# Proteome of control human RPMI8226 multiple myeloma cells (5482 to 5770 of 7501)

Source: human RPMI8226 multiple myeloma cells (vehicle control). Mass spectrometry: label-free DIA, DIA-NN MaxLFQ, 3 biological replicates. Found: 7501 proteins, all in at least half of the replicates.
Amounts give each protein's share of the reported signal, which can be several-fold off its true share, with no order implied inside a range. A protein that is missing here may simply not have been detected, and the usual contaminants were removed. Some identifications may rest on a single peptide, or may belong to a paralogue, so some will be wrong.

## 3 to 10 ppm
gene_name,protein_id
AAMP,Q13685
ABCD1,P33897
ABHD14A,Q9BUJ0
ABRAXAS1,Q6UWZ7
ACD,Q96AP0
ACTMAP,Q5BKX5
ADA2,Q9NZK5
ADAM17,P78536
ADAM9,Q13443
ADAT3,Q96EY9
ADCK1,Q86TW2
AFMID,Q63HM1
ANAPC13,Q9BS18
ANKS1A,Q92625
ANXA9,O76027
AP1S3,Q96PC3
ARB2A,Q8WUF8
ARFGEF3,Q5TH69
ARHGAP26,Q9UNA1
ARHGEF12,Q9NZN5
ARL15,Q9NXU5
ARPC1A,Q92747
ASB8,Q9H765
ASPHD1,Q5U4P2
B3GAT3,O94766
B9D2,Q9BPU9
BAIAP2L1,Q9UHR4
BARD1,Q99728
BCL2L11,O43521
BET1L,Q9NYM9
BIRC2,Q13490
BLOC1S5,Q8TDH9
BORCS6,Q96GS4
BRMS1L,Q5PSV4
BSPRY,Q5W0U4
CALCOCO1,Q9P1Z2
CAMK2A,Q9UQM7
CAMSAP3,Q9P1Y5
CARD11,Q9BXL7
CCR10,P46092
CDC20,Q12834
CDK16,Q00536
CENPM,Q9NSP4
CENPP,Q6IPU0
CEP290,O15078
CEP350,Q5VT06
CHM,P24386
CHMP6,Q96FZ7
CKAP2L,Q8IYA6
CMC1,Q7Z7K0
CNNM4,Q6P4Q7
CNOT4,O95628
COBL,O75128
COMMD9,Q9P000
COP1,Q8NHY2
COQ8B,Q96D53
CPEB4,Q17RY0
CRCP,O75575
CYTH4,Q9UIA0
DDX50,Q9BQ39
DERL3,Q96Q80
DGKZ,Q13574
DHDDS,Q86SQ9
DMXL1,Q9Y485
DSCC1,Q9BVC3
DSE,Q9UL01
ECD,O95905
ECE1,P42892
EIF4ENIF1,Q9NRA8
ELAC1,Q9H777
EMB,Q6PCB8
EME1,Q96AY2
ERCC1,P07992
ESCO2,Q56NI9
EXOC6,Q8TAG9
EXOC6B,Q9Y2D4
FAM171A1,Q5VUB5
FAM98C,Q17RN3
FASTKD3,Q14CZ7
FBXO9,Q9UK97
FCSK,Q8N0W3
FER,P16591
FIGNL1,Q6PIW4
FKBP7,Q9Y680
FLCN,Q8NFG4
FXYD5,Q96DB9
GDAP2,Q9NXN4
GGA3,Q9NZ52
GGT7,Q9UJ14
GIT2,Q14161
GLCCI1,Q86VQ1
GNPTAB,Q3T906
GRB7,Q14451
GTF2H1,P32780
GTPBP2,Q9BX10
H1-2,P16403
HAGHL,Q6PII5
HAUS8,Q9BT25
HEBP1,Q9NRV9
HELZ2,Q9BYK8
HIF1AN,Q9NWT6
HMGXB4,Q9UGU5
IMPACT,Q9P2X3
INPP5K,Q9BT40
INTS2,Q9H0H0
IQGAP3,Q86VI3
ITGA3,P26006
KAT5,Q92993
KCTD10,Q9H3F6
KDM1B,Q8NB78
KHDC4,Q7Z7F0
KHNYN,O15037
KIF13B,Q9NQT8
KIF20B,Q96Q89
KIF21B,O75037
KIFAP3,Q92845
KLHL11,Q9NVR0
KLHL6,Q8WZ60
KMT2B,Q9UMN6
L1RE1,Q9UN81
LAMB3,Q13751
LAMC1,P11047
LDLR,P01130
LMBR1,Q8WVP7
LONP2,Q86WA8
LRCH3,Q96II8
LRCH4,O75427
LRRC8A,Q8IWT6
LYSMD1,Q96S90
MAP3K1,Q13233
MAP3K2,Q9Y2U5
MAP7D1,Q3KQU3
MCOLN1,Q9GZU1
MCRIP1,C9JLW8
MED11,Q9P086
MED21,Q13503
MED22,Q15528
MED26,O95402
MGAT5,Q09328
MGST2,Q99735
MICAL1,Q8TDZ2
MIS12,Q9H081
MMADHC,Q9H3L0
MON1A,Q86VX9
MPC1,Q9Y5U8
MROH1,Q8NDA8
MRS2,Q9HD23
MT-CO3,P00414
MTCL1,Q9Y4B5
MTRES1,Q9P0P8
MYBL2,P10244
MYO6,Q9UM54
NAA16,Q6N069
NADSYN1,Q6IA69
NANP,Q8TBE9
NDOR1,Q9UHB4
NECTIN2,Q92692
NEIL3,Q8TAT5
NFKBIA,P25963
NUCKS1,Q9H1E3
NUFIP1,Q9UHK0
OCLN,Q16625
ODR4,Q5SWX8
OTUD4,Q01804
PAPOLG,Q9BWT3
PARP9,Q8IXQ6
PARS2,Q7L3T8
PAWR,Q96IZ0
PBX2,P40425
PDCD7,Q8N8D1
PECAM1,P16284
PEMT,Q9UBM1
PHF19,Q5T6S3
PIK3CB,P42338
PLEKHG4,Q58EX7
POMK,Q9H5K3
POMP,Q9Y244
PON2,Q15165
PPP1R15B,Q5SWA1
PPP4R1,Q8TF05
PRMT7,Q9NVM4
PRMT9,Q6P2P2
PRR14,Q9BWN1
PSD4,Q8NDX1
PTAR1,Q7Z6K3
QSER1,Q2KHR3
RAB11FIP1,Q6WKZ4
RAB11FIP5,Q9BXF6
RABL2A/RABL2B,Q9UBK7
RAD51AP1,Q96B01
RAD51C,O43502
RALGAPB,Q86X10
RBFOX2,O43251
RBL1,P28749
REPS2,Q8NFH8
RFK,Q969G6
RGS14,O43566
RICTOR,Q6R327
RMI1,Q9H9A7
RP9,Q8TA86
RPAP2,Q8IXW5
RPP25L,Q8N5L8
RPUSD3,Q6P087
RPUSD4,Q96CM3
RUBCN,Q92622
RYR3,Q15413
SCAI,Q8N9R8
SENP2,Q9HC62
SERINC1,Q9NRX5
SERINC3,Q13530
SERPINI1,Q99574
SETD6,Q8TBK2
SGPP1,Q9BX95
SH2B2,O14492
SH2D3C,Q8N5H7
SLAIN2,Q9P270
SLC19A1,P41440
SLC25A40,Q8TBP6
SLC25A44,Q96H78
SLC25A51,Q9H1U9
SLC26A2,P50443
SLC35B3,Q9H1N7
SLC35B4,Q969S0
SLC5A3,P53794
SLC7A6OS,Q96CW6
SMAD3,P84022
SMAD5,Q99717
SMIM7,Q9BQ49
SNRK,Q9NRH2
SPDL1,Q96EA4
ST7,Q9NRC1
STEAP3,Q658P3
STK17B,O94768
STX16,O14662
STX3,Q13277
SUMO3,P55854
SYT6,Q5T7P8
TADA1,Q96BN2
TAF4,O00268
TAF5L,O75529
TARBP1,Q13395
TBC1D22A,Q8WUA7
TBC1D24,Q9ULP9
TBC1D9,Q6ZT07
TCF12,Q99081
TDRD5,Q8NAT2
TGFBRAP1,Q8WUH2
TGS1,Q96RS0
TIGAR,Q9NQ88
TMC6,Q7Z403
TMEM256,Q8N2U0
TMEM65,Q6PI78
TNRC6A,Q8NDV7
TRAF3,Q13114
TRAPPC6B,Q86SZ2
TRIM14,Q14142
TSC1,Q92574
TSR3,Q9UJK0
TTF1,Q15361
TTF2,Q9UNY4
TTPAL,Q9BTX7
TUT7,Q5VYS8
TXLNB,Q8N3L3
TYK2,P29597
TYW5,A2RUC4
UBOX5,O94941
UQCC5,Q8WVI0
URGCP,Q8TCY9
VAV2,P52735
VDR,P11473
VMA12,Q8N511
VPS13B,Q7Z7G8
VPS37C,A5D8V6
WDR62,O43379
WDR7,Q9Y4E6
WDR73,Q6P4I2
XPA,P23025
YY1AP1,Q9H869
ZBTB1,Q9Y2K1
ZBTB11,O95625
ZBTB2,Q8N680
ZFAND1,Q8TCF1
ZFYVE19,Q96K21
ZMAT5,Q9UDW3
ZNF146,Q15072
ZNF217,O75362
ZNF330,Q9Y3S2
ZNF346,Q9UL40
ZNF48,Q96MX3